LOC100819843, UDP-glucuronate decarboxylase in Glycine max

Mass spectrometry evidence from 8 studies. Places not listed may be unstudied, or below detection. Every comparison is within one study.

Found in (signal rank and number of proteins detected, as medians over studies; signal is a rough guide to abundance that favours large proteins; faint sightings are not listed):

root [no. 180 of 5500 (1 study)]
radicle [no. 490 of 3100 (1 study)]
seed [no. 630 of 3500 (1 study)]
alternative protein food [no. 810 of 4300 (1 study)]
miso (microbial community with Glycine max) [no. 590 of 1200 (1 study)]
leaf [no. 870 of 1900 (3 studies, 800 to 910)]